**Small molecules in blood plasma of mice colonized with human gut microbiota, 6 days after inoculation (negative-mode LC-MS)**

Mice received a human gut microbial community, and peripheral blood was drawn into EDTA tubes 6 days later and spun to plasma. A panel of polar metabolites, nucleotides, organic acids and fatty acids was measured by reversed-phase liquid chromatography with time-of-flight mass spectrometry in negative ion mode, which favours acidic compounds.

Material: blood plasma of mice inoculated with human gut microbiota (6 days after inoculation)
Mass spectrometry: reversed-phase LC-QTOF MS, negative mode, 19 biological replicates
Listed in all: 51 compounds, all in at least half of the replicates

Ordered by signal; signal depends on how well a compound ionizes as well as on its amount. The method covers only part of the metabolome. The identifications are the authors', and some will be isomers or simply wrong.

Citric acid
Tryptophan
Hypoxanthine — detected in 16 of 19
4-Methyl-2-oxopentanoic acid
Pyruvic acid
IMP
Malic acid — detected in 16 of 19
Tyrosine
Uric acid
3-Hydroxy-3-methylglutaric acid — detected in 18 of 19
Succinic acid
Ascorbic acid
Uridine
Linoleic acid
Pantothenic acid
Leucine
Docosahexaenoic acid
Thymidine
Itaconic acid
Elaidic acid
Phenylacetic acid
Hippuric acid
Stearic acid
Adrenic acid
Isoleucine
Xanthosine monophosphate — detected in 17 of 19
Xanthine — detected in 17 of 19
Xanthosine — detected in 18 of 19
dGMP — detected in 10 of 19
Fumaric acid
Palmitoleic acid
N-Acetylalanine
Glutamine — detected in 13 of 19
Citramalic acid
Histidine
UMP — detected in 18 of 19
Ophthalmic acid
N-Acetylmethionine — detected in 18 of 19
Pimelic acid — detected in 18 of 19
Myristic acid
Valine — detected in 13 of 19
4-Pyridoxic acid
N-Acetylcysteine — detected in 16 of 19
ADP-glucose
Corticosterone — detected in 17 of 19
Androsterone
N-Acetylleucine
Riboflavin — detected in 15 of 19
Arachidic acid — detected in 16 of 19
Retinoic acid — detected in 15 of 19
cAMP — detected in 11 of 19

Citrate leads the list, well above tryptophan, and pyruvate and malate rank between tryptophan and leucine, as expected for an acid-favouring ionization mode. Hypoxanthine and IMP sit unusually high for plasma, which can reflect nucleotide breakdown in blood cells between drawing and centrifugation. Hippuric acid, a host–microbe co-metabolite of dietary aromatics, is detected.